Pseudomonas putida Periplasmic beta-glucosidase (bglX)

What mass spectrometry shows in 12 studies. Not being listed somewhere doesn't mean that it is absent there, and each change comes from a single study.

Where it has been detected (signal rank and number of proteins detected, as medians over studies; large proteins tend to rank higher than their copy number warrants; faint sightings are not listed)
cultured cells | #1000 of 2000 (11 studies, middle half 920 to 1200)

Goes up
Pseudomonas putida KT2440 cultures | CRISPRi of PP_0226, PP_2339, PP_3365 vs control strain | 3x (n=3)
Pseudomonas putida KT2440 CRISPRi strains engineered for isoprenol production | CRISPRi PP_0812+PP_0813+PP_0814 vs control strain | 1.6x (n=3)
Pseudomonas putida KT2440 CRISPRi strains engineered for isoprenol production | CRISPRi PP_0812+PP_0813+PP_1317 vs control strain | 1.9x (n=3)
Pseudomonas putida KT2440 CRISPRi strains engineered for isoprenol production | CRISPRi PP_0812+PP_2136 vs control strain | 1.9x (n=3)

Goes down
Pseudomonas putida KT2440 engineered strain 2595 | 24 h vs 8 h in deepwell plates | 3.2x (n=3)
Pseudomonas putida KT2440 engineered strain 2595 | 48 h vs 8 h in deepwell plates | quantified only in deepwell 8 h (n=3)
Pseudomonas putida KT2440 engineered strain 2595 | 24 h vs 8 h in tubes | 2.1x (n=3)
Pseudomonas putida KT2440 engineered strain 2595 | 48 h vs 8 h in tubes | 4.1x (n=3)
Pseudomonas putida KT2440 cells | 50 uM PQQ vs DMSO, start-phase culture | 2.2x (n=4)